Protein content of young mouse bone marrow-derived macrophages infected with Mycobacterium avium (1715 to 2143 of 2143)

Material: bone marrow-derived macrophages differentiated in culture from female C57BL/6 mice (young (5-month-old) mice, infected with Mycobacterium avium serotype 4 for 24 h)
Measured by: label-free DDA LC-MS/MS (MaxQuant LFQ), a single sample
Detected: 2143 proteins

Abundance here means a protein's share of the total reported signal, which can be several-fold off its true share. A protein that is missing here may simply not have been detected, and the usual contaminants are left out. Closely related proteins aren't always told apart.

rank	gene	share (ppm)
1715	Umps	48
1716	Atg5	48
1717	Steap3	48
1718	Gss	48
1719	Fam20c	47
1720	Asns	47
1721	Arhgap30	47
1722	Pcca	47
1723	Bub3	47
1724	Armcx3	47
1725	Naxd	47
1726	Cdc42bpb	47
1727	Git1	47
1728	Crlf3	47
1729	Gmps	47
1730	Akt1	47
1731	Hagh	47
1732	Vps33a	47
1733	Tcea1	47
1734	Myo18a	47
1735	Parp1	47
1736	Ethe1	46
1737	Oas1a	46
1738	Casp3	46
1739	Snx30	46
1740	Commd2	46
1741	Nek7	46
1742	Puf60	46
1743	Nup93	46
1744	Edf1	46
1745	Tbcd	46
1746	Emc7	46
1747	Rab35	46
1748	Wdr81	46
1749	Aip	46
1750	Zbtb8os	45
1751	Synj1	45
1752	Nek9	45
1753	Rilpl2	45
1754	Lsm4	45
1755	Ccny	45
1756	Me2	45
1757	Aacs	45
1758	Map1s	45
1759	Rab3gap2	45
1760	Gatd1	45
1761	Slc11a2	45
1762	Agfg2	45
1763	Kpna6	45
1764	Uchl5	45
1765	Epn1	45
1766	Ubxn4	45
1767	Slc43a2	45
1768	Pigk	44
1769	Gfpt1	44
1770	Galm	44
1771	Mtss1	44
1772	Q6PIU9	44
1773	Dhrs7	44
1774	Mob4	44
1775	Thrap3	44
1776	Acsl5	44
1777	Emc2	44
1778	Ly9	44
1779	Nt5c2	44
1780	Ptpn12	44
1781	Rabep1	44
1782	Ipo7	44
1783	Map2k3	44
1784	Snap29	44
1785	Ech1	44
1786	Ranbp2	44
1787	Vps53	44
1788	Pin4	44
1789	Atp6v0d2	44
1790	Flnb	43
1791	Tbc1d13	43
1792	Afdn	43
1793	Hcfc1	43
1794	Alg2	43
1795	Oga	43
1796	Plod3	43
1797	Eci1	43
1798	Rab3il1	43
1799	Metap1	43
1800	Prrc2c	43
1801	Sub1	43
1802	Ckap4	43
1803	Srrt	43
1804	Ddx3y	43
1805	Tnfaip2	43
1806	Ube2z	42
1807	Sf3a3	42
1808	Tmed3	42
1809	Thop1	42
1810	Sf3a1	42
1811	Nme3	42
1812	Cd200r1	42
1813	C5ar1	42
1814	Tbc1d2	42
1815	Ranbp3	42
1816	Cc2d1b	42
1817	Commd1	42
1818	Hnrnpdl	42
1819	Mcm3	42
1820	Trappc4	42
1821	Mff	42
1822	Fhl3	42
1823	Fam136a	42
1824	Dlgap4	42
1825	Sf3a2	42
1826	Apool	41
1827	Dsp	41
1828	Dhrs7b	41
1829	Trem2	41
1830	Ndufs3	41
1831	Larp1	41
1832	Nhlrc3	41
1833	Slc29a3	41
1834	Arhgef6	41
1835	Tpr	41
1836	Grk2	41
1837	Vps26c	41
1838	Tor4a	41
1839	Gmppa	41
1840	Ptrh2	41
1841	Copg2	41
1842	Tns1	41
1843	Ripk1	41
1844	Vps35l	41
1845	Uba3	41
1846	Tma7	41
1847	Prpsap2	41
1848	Chchd6	40
1849	Cert1	40
1850	Gar1	40
1851	Dcps	40
1852	Sephs1	40
1853	Cryz	40
1854	Tmem214	40
1855	Exoc8	40
1856	Pip4k2b	40
1857	Gusb	40
1858	Odr4	40
1859	Coro2a	40
1860	Fblim1	40
1861	Chmp2b	40
1862	Gga2	40
1863	Mpdu1	40
1864	Npepl1	40
1865	Ndufb1	40
1866	Ndufa5	39
1867	Mtx1	39
1868	Slc35f6	39
1869	Psmb10	39
1870	Abcb1b/Abcb1a	39
1871	Dnajc10	39
1872	Edc4	39
1873	Dock10	39
1874	Nop2	39
1875	Sema4d	39
1876	Spag9	39
1877	Srrm1	39
1878	Dock11	39
1879	Wdr5	39
1880	Mthfsl	39
1881	Crkl	39
1882	Cops5	39
1883	Atp2a3	39
1884	Cd300a	38
1885	Nudt2	38
1886	Eps15	38
1887	Exoc4	38
1888	QNG1	38
1889	Dglucy	38
1890	Tfrc	38
1891	Tmem106b	38
1892	Tomm70	38
1893	Gipc1	38
1894	Ehbp1l1	38
1895	Ppp6r1	38
1896	Aak1	38
1897	Mcm2	38
1898	Mocos	38
1899	Psat1	38
1900	Cops8	38
1901	Vps39	38
1902	Prkaca	38
1903	Pdcl3	38
1904	Arl2	38
1905	Tial1	37
1906	Top1	37
1907	Snrnp40	37
1908	Fes	37
1909	Brcc3	37
1910	Cad	37
1911	Prkar2a	37
1912	Supt16h	37
1913	Drap1	37
1914	Emc3	37
1915	Elovl1	37
1916	Eps15l1	37
1917	Ptgr2	36
1918	Cdk5	36
1919	Pdhx	36
1920	Serpinb9b	36
1921	Epx	36
1922	Osbpl9	36
1923	Ndufs1	36
1924	Ndufa10	36
1925	Tgfb1	36
1926	Igbp1	36
1927	Rab11fip5	36
1928	Hibch	36
1929	Fbxo6	36
1930	Sec23a	36
1931	Nsdhl	36
1932	Acyp1	36
1933	Nsun2	36
1934	Mapre2	36
1935	Ogt	36
1936	Cpsf6	35
1937	Ldhb	35
1938	Nrdc	35
1939	Ndufv1	35
1940	Enoph1	35
1941	Smarcc2	35
1942	Rpl37a	35
1943	Ctsc	35
1944	Arl3	35
1945	Cyth4	35
1946	Cybb	35
1947	Golga2	35
1948	Numa1	35
1949	Ilf3	35
1950	Slc44a2	34
1951	Os9	34
1952	Ecpas	34
1953	Rwdd1	34
1954	Agfg1	34
1955	Itgb3	34
1956	Vwa8	34
1957	Daglb	34
1958	Plxna1	34
1959	Ythdf3	34
1960	Clip2	33
1961	Acin1	33
1962	Mtm1	33
1963	Bola1	33
1964	Mtarc2	33
1965	Dennd4c	33
1966	Eif2b2	33
1967	Usp8	33
1968	Ptpn23	33
1969	Apmap	33
1970	Vps16	33
1971	Evl	33
1972	Lss	32
1973	Trip12	32
1974	Stxbp5	32
1975	Yipf3	32
1976	Atp6ap2	32
1977	Nln	32
1978	Pmpca	32
1979	Rabggta	32
1980	Aup1	32
1981	Lima1	32
1982	Trim47	31
1983	Gnl3	31
1984	Armc10	31
1985	Stard5	31
1986	Sh3glb2	31
1987	Csnk2a2	31
1988	Sec24d	31
1989	Xdh	31
1990	Surf6	31
1991	Mdp1	31
1992	Manba	31
1993	Exoc6b	31
1994	Pgap1	31
1995	Srp54	31
1996	Ptpre	31
1997	Gpd2	31
1998	Wbp11	31
1999	Actr10	31
2000	Lmnb2	31
2001	Unc119	31
2002	Gapvd1	30
2003	Dctn5	30
2004	Limd1	30
2005	Nrp1	30
2006	Fhod1	30
2007	Sec24b	30
2008	Crat	30
2009	Grcc10	30
2010	Pgm2l1	30
2011	Nrbp1	30
2012	Prune1	30
2013	Wdr77	30
2014	Nit1	30
2015	Pnpla7	30
2016	Timm44	30
2017	Pfas	30
2018	Dnajb4	29
2019	Chd4	29
2020	Dip2b	29
2021	Gid8	29
2022	Rbbp9	29
2023	Parp4	29
2024	Itsn2	29
2025	Wdfy4	29
2026	Faim	28
2027	Psmd10	28
2028	Cnpy4	28
2029	Panx1	28
2030	Ptpn11	28
2031	Fam162a	28
2032	Cpne2	28
2033	Exoc3	28
2034	Ppp1r11	28
2035	Pigs	28
2036	Lrch4	28
2037	Pik3ap1	28
2038	Idi1	28
2039	Usp15	27
2040	Atad3a	27
2041	Prex1	27
2042	Galns	27
2043	Ccar1	27
2044	Agap3	27
2045	Arhgap22	27
2046	Cdk6	27
2047	Ccdc30	27
2048	Clec4d	27
2049	Ppih	27
2050	Setd3	27
2051	Rangap1	27
2052	Pik3cg	26
2053	Galnt2	26
2054	Pex14	26
2055	B4galnt1	25
2056	Asap1	25
2057	Lpl	25
2058	Cpt2	25
2059	Ppp1r12a	25
2060	Ndufab1	25
2061	Gripap1	25
2062	Etfdh	25
2063	Spryd7	25
2064	Arfgap2	25
2065	Sdhb	25
2066	Dok1	25
2067	Rp2	24
2068	Nt5dc2	24
2069	Psmg1	23
2070	Gmip	23
2071	Trappc5	23
2072	Sun2	23
2073	Fam91a1	23
2074	Cr1l	22
2075	Nfkb1	22
2076	Homer3	22
2077	Txlna	22
2078	Hspa4l	22
2079	Tbc1d5	22
2080	Mink1	22
2081	Aspscr1	22
2082	Cln3	22
2083	Dbt	22
2084	Mrpl19	22
2085	Cnp	21
2086	Uckl1	21
2087	Ndufa12	21
2088	Ugt1a6/Ugt1a1/Ugt1a2/…	21
2089	Golga4	21
2090	Cttnbp2nl	21
2091	Mrpl40	21
2092	Usp7	21
2093	Ndrg3	21
2094	Paox	21
2095	Ppp1r14b	21
2096	Nup50	20
2097	Safb2	20
2098	Abcb7	20
2099	Ddx23	20
2100	Sipa1	20
2101	Atl2	20
2102	Rmnd5a	20
2103	Smarca4/Smarca2	20
2104	Dnph1	20
2105	Nup214	19
2106	Pafah2	19
2107	Stk10	19
2108	Tprkb	19
2109	Rab3gap1	18
2110	Pes1	18
2111	Uba6	18
2112	Map4k4	17
2113	Adcy7	17
2114	Huwe1	17
2115	Osbpl11	17
2116	Hdac6	16
2117	Nolc1	16
2118	Mrpl14	16
2119	Bud31	16
2120	Letmd1	16
2121	Slc12a6/Slc12a4	16
2122	Pum3	16
2123	Wdr18	16
2124	Unc13d	16
2125	Cog3	15
2126	Wdr37	15
2127	Srsf4	15
2128	Tor3a	15
2129	Dnajb1	15
2130	Atad1	14
2131	Kif3a	14
2132	Rabep2	14
2133	Ppp1r12c	13
2134	Trip11	12
2135	Cdkn2aip	12
2136	Mon2	11
2137	Ncor1	11
2138	Nhsl3	9.8
2139	Pds5a	9
2140	Mpo	9
2141	Kifbp	8.8
2142	Trim56	8.4
2143	Lemd3	6.8